## Cer 18:2;O2/25:1

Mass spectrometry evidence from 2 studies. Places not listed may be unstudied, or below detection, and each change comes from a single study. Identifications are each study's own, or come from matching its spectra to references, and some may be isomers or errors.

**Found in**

- subcutaneous adipose tissue (Homo sapiens): 1 study
- visceral adipose tissue (Homo sapiens): 1 study
- MIA PaCa-2 cells (Homo sapiens): 1 study

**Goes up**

- obese vs lean, visceral depot [visceral white adipose tissue pools from humans]: 2.8x (n=3)